# LGALS1 (Galectin), Felis catus

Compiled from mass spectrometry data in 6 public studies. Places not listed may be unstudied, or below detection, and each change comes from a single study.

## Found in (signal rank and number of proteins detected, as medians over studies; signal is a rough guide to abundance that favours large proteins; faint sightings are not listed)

blood	rank 18 of 55 (1 study)
oocytes	rank 210 of 3200 (1 study)
blood serum	rank 200 of 1600 (1 study)
connective tissue	rank 220 of 1800 (1 study)
brain	rank 380 of 1300 (1 study)
renal cortex	rank 580 of 2600 (1 study)
skeletal muscle	rank 520 of 2100 (1 study)
renal medulla	rank 600 of 2400 (1 study)